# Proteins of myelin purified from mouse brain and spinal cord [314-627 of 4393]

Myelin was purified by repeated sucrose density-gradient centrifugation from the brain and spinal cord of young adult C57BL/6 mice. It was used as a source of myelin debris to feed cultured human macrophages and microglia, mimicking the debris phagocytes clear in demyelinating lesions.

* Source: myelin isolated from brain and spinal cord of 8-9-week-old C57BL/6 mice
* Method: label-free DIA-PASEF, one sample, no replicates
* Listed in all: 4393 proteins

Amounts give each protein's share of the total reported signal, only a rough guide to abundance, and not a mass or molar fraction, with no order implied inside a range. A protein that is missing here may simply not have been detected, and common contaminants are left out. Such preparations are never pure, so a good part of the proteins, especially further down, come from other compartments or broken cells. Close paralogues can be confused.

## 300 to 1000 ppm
* AP2-associated protein kinase 1 (Aak1)
* 4-aminobutyrate aminotransferase, mitochondrial (Abat)
* Phosphatidylserine lipase ABHD16A (Abhd16a)
* Long-chain specific acyl-CoA dehydrogenase, mitochondrial (Acadl)
* Short-chain specific acyl-CoA dehydrogenase, mitochondrial (Acads)
* ATP-citrate synthase (Acly)
* Acyl-coenzyme A thioesterase 13 (Acot13)
* Acyl-coenzyme A thioesterase 9, mitochondrial (Acot9)
* Acetyl-coenzyme A synthetase, cytoplasmic (Acss2)
* Alpha-actinin-4 (Actn4)
* Alpha-centractin (Actr1a)
* ArfGAP with dual PH domains 1 (Adap1)
* Alpha-adducin (Add1)
* Adenylosuccinate synthetase isozyme 1 (Adss1)
* Acylglycerol kinase, mitochondrial (Agk)
* 1-acyl-sn-glycerol-3-phosphate acyltransferase delta (Agpat4)
* S-adenosylhomocysteine hydrolase-like protein 1 (Ahcyl1)
* GTP:AMP phosphotransferase AK3, mitochondrial (Ak3)
* Aldehyde dehydrogenase 1A1 (Aldh1a1)
* Aldehyde dehydrogenase family 3 member B1 (Aldh3b1)
* Alpha-aminoadipic semialdehyde dehydrogenase (Aldh7a1)
* APC membrane recruitment protein 2 (Amer2)
* Ankyrin-2 (Ank2)
* AP-2 complex subunit alpha-1 (Ap2a1)
* AP-2 complex subunit beta (Ap2b1)
* AP-2 complex subunit sigma (Ap2s1)
* Apolipoprotein D (Apod)
* MICOS complex subunit Mic26 (Apoo)
* Rho GDP-dissociation inhibitor 1 (Arhgdia)
* ADP-ribosylation factor-like protein 8B (Arl8b)
* Outer mitochondrial transmembrane helix translocase (Atad1)
* Sarcoplasmic/endoplasmic reticulum calcium ATPase 2 (Atp2a2)
* Plasma membrane calcium-transporting ATPase 1 (Atp2b1)
* ATP synthase F(1) complex subunit delta, mitochondrial (Atp5f1d)
* ATP synthase F(0) complex subunit f, mitochondrial (Atp5mf)
* ATP synthase peripheral stalk subunit F6, mitochondrial (Atp5pf)
* V-type proton ATPase 116 kDa subunit a 1 (Atp6v0a1)
* V-type proton ATPase subunit d 1 (Atp6v0d1)
* V-type proton ATPase catalytic subunit A (Atp6v1a)
* V-type proton ATPase subunit C 1 (Atp6v1c1)
* V-type proton ATPase subunit E 1 (Atp6v1e1)
* Methylglutaconyl-CoA hydratase, mitochondrial (Auh)
* D-beta-hydroxybutyrate dehydrogenase, mitochondrial (Bdh1)
* Bridge-like lipid transfer protein family member 1 (Bltp1)
* Carbonic anhydrase 14 (Ca14)
* Calretinin (Calb2)
* Calcium/calmodulin-dependent protein kinase type II subunit alpha (Camk2a)
* Calcium/calmodulin-dependent protein kinase type II subunit gamma (Camk2g)
* Cullin-associated NEDD8-dissociated protein 1 (Cand1)
* Calpain-2 catalytic subunit (Capn2)
* F-actin-capping protein subunit alpha-2 (Capza2)
* Coiled-coil domain-containing protein 6 (Ccdc6)
* Centriolar coiled-coil protein of 110 kDa (Ccp110)
* T-complex protein 1 subunit epsilon (Cct5)
* T-complex protein 1 subunit zeta (Cct6a)
* T-complex protein 1 subunit eta (Cct7)
* CD82 antigen (Cd82)
* Phosphatidate cytidylyltransferase 2 (Cds2)
* Centrosomal protein of 170 kDa (Cep170)
* Cofilin-2 (Cfl2)
* MICOS complex subunit Mic19 (Chchd3)
* MICOS complex subunit Mic25 (Chchd6)
* Calcineurin B homologous protein 1 (Chp1)
* CLIP-associating protein 1 (Clasp1)
* CB1 cannabinoid receptor-interacting protein 1 (Cnrip1)
* Contactin-associated protein-like 2 (Cntnap2)
* Collagen alpha-2(I) chain (Col1a2)
* Collagen alpha-3(VI) chain (Col6a3)
* Coronin-7 (Coro7)
* Cytochrome c oxidase subunit 6B1 (Cox6b1)
* Carboxypeptidase M (Cpm)
* Copine-2 (Cpne2)
* Copine-6 (Cpne6)
* Dihydropyrimidinase-related protein 1 (Crmp1)
* Cytochrome b5 type B (Cyb5b)
* CYFIP-related Rac1 interactor B (Cyrib)
* Disheveled-associated activator of morphogenesis 2 (Daam2)
* Dynactin subunit 2 (Dctn2)
* Dihydrolipoyl dehydrogenase, mitochondrial (Dld)
* Disks large homolog 1 (Dlg1)
* DnaJ homolog subfamily C member 5 (Dnajc5)
* Dynamin-3 (Dnm3)
* Dihydropyrimidinase-related protein 3 (Dpysl3)
* Dihydropyrimidinase-related protein 4 (Dpysl4)
* Thymidylate kinase (Dtymk)
* Dual specificity protein phosphatase 15 (Dusp15)
* Cytoplasmic dynein 1 heavy chain 1 (Dync1h1)
* Enoyl-CoA hydratase, mitochondrial (Echs1)
* Elongation factor 2 (Eef2)
* EH domain-containing protein 1 (Ehd1)
* EH domain-containing protein 3 (Ehd3)
* Eukaryotic translation initiation factor 3 subunit D (Eif3d)
* Beta-enolase (Eno3)
* Band 4.1-like protein 2 (Epb41l2)
* Epidermal growth factor receptor substrate 15-like 1 (Eps15l1)
* Electron transfer flavoprotein subunit alpha, mitochondrial (Etfa)
* Ezrin (Ezr)
* Protein FAM162A (Fam162a)
* Protein FAM177A1 (Fam177a1)
* Fatty acid synthase (Fasn)
* Fumarate hydratase, mitochondrial (Fh)
* Peptidyl-prolyl cis-trans isomerase FKBP2 (Fkbp2)
* Fascin (Fscn1)
* Ferritin heavy chain (Fth1)
* FXYD domain-containing ion transport regulator 6 (Fxyd6)
* Glutamine amidotransferase-like class 1 domain-containing protein 3, mitochondrial (Gatd3)
* Ganglioside-induced differentiation-associated protein 1 (Gdap1)
* Ganglioside-induced differentiation-associated protein 1-like 1 (Gdap1l1)
* Lysophospholipase D GDPD1 (Gdpd1)
* ATPase GET3 (Get3)
* Gap junction alpha-1 protein (Gja1)
* Gap junction gamma-3 protein (Gjc3)
* Lactoylglutathione lyase (Glo1)
* Guanine nucleotide-binding protein subunit alpha-11 (Gna11)
* Guanine nucleotide-binding protein subunit alpha-13 (Gna13)
* Guanine nucleotide-binding protein G(i) subunit alpha-3 (Gnai3)
* Glycerol-3-phosphate dehydrogenase 1-like protein (Gpd1l)
* Glycerol-3-phosphate dehydrogenase, mitochondrial (Gpd2)
* Neuronal membrane glycoprotein M6-a (Gpm6a)
* Prosaposin receptor GPR37 (Gpr37)
* COP9 signalosome complex subunit 1 (Gps1)
* Glutathione S-transferase Mu 1 (Gstm1)
* Glutathione S-transferase P 1 (Gstp1)
* Trifunctional enzyme subunit beta, mitochondrial (Hadhb)
* Potassium/sodium hyperpolarization-activated cyclic nucleotide-gated channel 2 (Hcn2)
* Hepatoma-derived growth factor-related protein 3 (Hdgfl3)
* Haloacid dehalogenase-like hydrolase domain-containing protein 3 (Hdhd3)
* Adenosine 5'-monophosphoramidase HINT1 (Hint1)
* Hydroxymethylglutaryl-CoA synthase, cytoplasmic (Hmgcs1)
* Heterogeneous nuclear ribonucleoprotein K (Hnrnpk)
* Hydroxysteroid dehydrogenase-like protein 2 (Hsdl2)
* Endoplasmin (Hsp90b1)
* Heat shock 70 kDa protein 1B (Hspa1b)
* Heat shock 70 kDa protein 4L (Hspa4l)
* E3 ubiquitin-protein ligase HUWE1 (Huwe1)
* Isocitrate dehydrogenase [NAD] subunit, mitochondrial (Idh3b)
* Isocitrate dehydrogenase [NAD] subunit gamma 1, mitochondrial (Idh3g)
* MICOS complex subunit Mic60 (Immt)
* Inverted formin-2 (Inf2)
* Inositol 1,4,5-trisphosphate-gated calcium channel ITPR1 (Itpr1)
* ATP-sensitive inward rectifier potassium channel 10 (Kcnj10)
* Kinesin-like protein KIF21A (Kif21a)
* Laminin subunit alpha-5 (Lama5)
* Leucine-rich repeat LGI family member 2 (Lgi2)
* Lethal(2) giant larvae protein homolog 1 (Llgl1)
* Leucine-rich repeat-containing protein 47 (Lrrc47)
* Leucine-rich repeat-containing protein 57 (Lrrc57)
* Ly-6/neurotoxin-like protein 1 (Lynx1)
* Core histone macro-H2A.1 (Macroh2a1)
* Amine oxidase [flavin-containing] A (Maoa)
* Microtubule-associated protein 4 (Map4)
* Microtubule-associated protein 6 (Map6)
* Major facilitator superfamily domain-containing protein 6 (Mfsd6)
* Cytochrome b (Mt-Cyb)
* Mitochondrial carrier homolog 2 (Mtch2)
* Cytochrome c oxidase subunit 1 (Mtco1)
* NADH-ubiquinone oxidoreductase chain 4 (Mtnd4)
* Mitochondrial ubiquitin ligase activator of NFKB 1 (Mul1)
* Myeloid-associated differentiation marker (Myadm)
* Myosin-10 (Myh10)
* Myosin-9 (Myh9)
* Myosin light polypeptide 6 (Myl6)
* Unconventional myosin-VI (Myo6)
* Alpha-soluble NSF attachment protein (Napa)
* Beta-soluble NSF attachment protein (Napb)
* Protein NDRG2 (Ndrg2)
* NADH dehydrogenase [ubiquinone] 1 alpha subcomplex subunit 12 (Ndufa12)
* NADH dehydrogenase [ubiquinone] 1 alpha subcomplex subunit 2 (Ndufa2)
* NADH dehydrogenase [ubiquinone] 1 alpha subcomplex subunit 5 (Ndufa5)
* NADH dehydrogenase [ubiquinone] 1 alpha subcomplex subunit 9, mitochondrial (Ndufa9)
* Acyl carrier protein, mitochondrial (Ndufab1)
* NADH dehydrogenase [ubiquinone] 1 alpha subcomplex assembly factor 2 (Ndufaf2)
* NADH dehydrogenase [ubiquinone] 1 beta subcomplex subunit 11, mitochondrial (Ndufb11)
* NADH dehydrogenase [ubiquinone] 1 beta subcomplex subunit 4 (Ndufb4)
* NADH dehydrogenase [ubiquinone] 1 beta subcomplex subunit 6 (Ndufb6)
* NADH dehydrogenase [ubiquinone] 1 beta subcomplex subunit 7 (Ndufb7)
* NADH dehydrogenase [ubiquinone] 1 beta subcomplex subunit 8, mitochondrial (Ndufb8)
* NADH dehydrogenase [ubiquinone] 1 beta subcomplex subunit 9 (Ndufb9)
* NADH dehydrogenase [ubiquinone] iron-sulfur protein 7, mitochondrial (Ndufs7)
* NADH dehydrogenase [ubiquinone] iron-sulfur protein 8, mitochondrial (Ndufs8)
* Neuronal growth regulator 1 (Negr1)
* Protein NipSnap homolog 1 (Nipsnap1)
* Protein NipSnap homolog 2 (Nipsnap2)
* NmrA-like family domain-containing protein 1 (Nmral1)
* Nuclear protein localization protein 4 homolog (Nploc4)
* Neurotrimin (Ntm)
* 2-oxoglutarate dehydrogenase-like, mitochondrial (Ogdhl)
* Dynamin-like GTPase OPA1, mitochondrial (Opa1)
* Deubiquitinase OTUD6B (Otud6b)
* Protein disulfide-isomerase (P4hb)
* Protein kinase C and casein kinase substrate in neurons protein 1 (Pacsin1)
* Platelet-activating factor acetylhydrolase IB subunit alpha2 (Pafah1b2)
* Paralemmin-1 (Palm)
* Dual specificity calcium/calmodulin-dependent 3',5'-cyclic nucleotide phosphodiesterase 1B (Pde1b)
* Pyruvate dehydrogenase protein X component, mitochondrial (Pdhx)
* Protein disulfide-isomerase A3 (Pdia3)
* Pyruvate dehydrogenase phosphatase regulatory subunit, mitochondrial (Pdpr)
* Astrocytic phosphoprotein PEA-15 (Pea15)
* PEX5-related protein (Pex5l)
* ATP-dependent 6-phosphofructokinase, platelet type (Pfkp)
* Profilin-1 (Pfn1)
* Prohibitin 1 (Phb1)
* D-3-phosphoglycerate dehydrogenase (Phgdh)
* Phosphatidylinositol 4-phosphate 3-kinase C2 domain-containing subunit alpha (Pik3c2a)
* Phosphatidylinositol 5-phosphate 4-kinase type-2 alpha (Pip4k2a)
* Plectin (Plec)
* Peptidyl-prolyl cis-trans isomerase F, mitochondrial (Ppif)
* Serine/threonine-protein phosphatase PP1-beta catalytic subunit (Ppp1cb)
* Serine/threonine-protein phosphatase 2A catalytic subunit beta isoform (Ppp2cb)
* Serine/threonine-protein phosphatase 2A 65 kDa regulatory subunit A alpha isoform (Ppp2r1a)
* Peroxiredoxin-2 (Prdx2)
* Thioredoxin-dependent peroxide reductase, mitochondrial (Prdx3)
* Protein kinase C epsilon type (Prkce)
* Proline-rich transmembrane protein 2 (Prrt2)
* Peroxiredoxin-like 2A (Prxl2a)
* PH and SEC7 domain-containing protein 3 (Psd3)
* Prostaglandin E synthase 3 (Ptges3)
* Tyrosine-protein phosphatase non-receptor type 9 (Ptpn9)
* Receptor-type tyrosine-protein phosphatase delta (Ptprd)
* Parvalbumin alpha (Pvalb)
* Glycogen phosphorylase, brain form (Pygb)
* Uncharacterized protein C1orf198 homolog (Q8C3W1)
* Ras-related protein Rab-11B (Rab11b)
* Ras-related protein Rab-35 (Rab35)
* Ras-related protein Rab-5B (Rab5b)
* Ras-related protein Rab-5C (Rab5c)
* Ras-related protein Rab-6A (Rab6a)
* Ras-related protein Rab-8B (Rab8b)
* Ras-related protein Rap-2a (Rap2a)
* Receptor expression-enhancing protein 5 (Reep5)
* Small ribosomal subunit protein uS12 (Rps23)
* Protein RUFY3 (Rufy3)
* Protein S100-B (S100b)
* Sorting and assembly machinery component 50 homolog (Samm50)
* Sodium channel regulatory subunit beta-2 (Scn2b)
* Succinate dehydrogenase [ubiquinone] flavoprotein subunit, mitochondrial (Sdha)
* Succinate dehydrogenase [ubiquinone] iron-sulfur subunit, mitochondrial (Sdhb)
* Septin-6 (Septin6)
* Septin-9 (Septin9)
* Leukocyte elastase inhibitor A (Serpinb1a)
* Sideroflexin-3 (Sfxn3)
* Sideroflexin-5 (Sfxn5)
* Tyrosine-protein phosphatase non-receptor type substrate 1 (Sirpa)
* S-phase kinase-associated protein 1 (Skp1)
* Electrogenic sodium bicarbonate cotransporter 1 (Slc4a4)
* Sodium- and chloride-dependent glycine transporter 1 (Slc6a9)
* Beta-synuclein (Sncb)
* Gamma-synuclein (Sncg)
* Superoxide dismutase [Cu-Zn] (Sod1)
* Sorbin and SH3 domain-containing protein 2 (Sorbs2)
* Spectrin beta chain, erythrocytic (Sptb)
* SRC kinase signaling inhibitor 1 (Srcin1)
* Stathmin (Stmn1)
* Stathmin-4 (Stmn4)
* Syntaxin-1A (Stx1a)
* Syntaxin-4 (Stx4)
* Succinate--CoA ligase [ADP-forming] subunit beta, mitochondrial (Sucla2)
* Synaptojanin-1 (Synj1)
* Synaptophysin (Syp)
* Synaptophysin-like protein 1 (Sypl1)
* Synaptotagmin-1 (Syt1)
* Synaptotagmin-2 (Syt2)
* Transgelin-3 (Tagln3)
* TBC1 domain family member 17 (Tbc1d17)
* Tudor domain-containing protein 7 (Tdrd7)
* Serotransferrin (Tf)
* Acyl-coenzyme A thioesterase THEM4 (Them4)
* Transmembrane protein 43 (Tmem43)
* Transmembrane protein 65 (Tmem65)
* Transmembrane protein 87A (Tmem87a)
* Mitochondrial import receptor subunit TOM70 (Tomm70)
* Tropomyosin 3, related sequence 7 (Tpm3-rs7)
* CCA tRNA nucleotidyltransferase 1, mitochondrial (Trnt1)
* Hamartin (Tsc1)
* Thiosulfate sulfurtransferase (Tst)
* Cytochrome b-c1 complex subunit 8 (Uqcrq)
* Vesicle transport protein USE1 (Use1)
* Vesicle-associated membrane protein 1 (Vamp1)
* Vesicle-associated membrane protein-associated protein A (Vapa)
* Vesicle-associated membrane protein-associated protein B (Vapb)
* Transitional endoplasmic reticulum ATPase (Vcp)
* Vimentin (Vim)
* Vacuolar ATPase assembly integral membrane protein Vma21 (Vma21)
* von Willebrand factor A domain-containing protein 5A (Vwa5a)
* WD repeat and FYVE domain-containing protein 3 (Wdfy3)
* 14-3-3 protein beta/alpha (Ywhab)
* 14-3-3 protein eta (Ywhah)

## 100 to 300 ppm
* Lysophosphatidylserine lipase ABHD12 (Abhd12)
* Adenosylhomocysteinase (Ahcy)
* Branched-chain-amino-acid aminotransferase, cytosolic (Bcat1)
* Calreticulin (Calr)
* Adenylyl cyclase-associated protein 1 (Cap1)
* CLIP-associating protein 2 (Clasp2)
* Casein kinase I isoform gamma-2 (Csnk1g2)
* Glycerol kinase (Gk)
* Heterogeneous nuclear ribonucleoprotein L (Hnrnpl)
* Voltage-gated potassium channel KCNC3 (Kcnc3)
* Lysophosphatidylcholine acyltransferase 2 (Lpcat2)
* Putative RNA-binding protein Luc7-like 2 (Luc7l2)
* Lymphocyte antigen 6H (Ly6h)
* Opioid binding protein/cell adhesion molecule-like (Opcml)
* Pleckstrin homology-like domain family B member 1 (Phldb1)
* Peptidyl-prolyl cis-trans isomerase B (Ppib)
* Phosphoserine aminotransferase (Psat1)
* 26S proteasome regulatory subunit 8 (Psmc5)
* Transcriptional activator protein Pur-alpha (Pura)
* Ras-related protein Rab-31 (Rab31)
* Succinate dehydrogenase cytochrome b560 subunit, mitochondrial (Sdhc)
* Solute carrier family 12 member 5 (Slc12a5)
* Monocarboxylate transporter 1 (Slc16a1)
* Sodium/hydrogen exchanger 1 (Slc9a1)
* Spectrin beta chain (Sptbn2)
* Stress-induced-phosphoprotein 1 (Stip1)
* Tenascin-R (Tnr)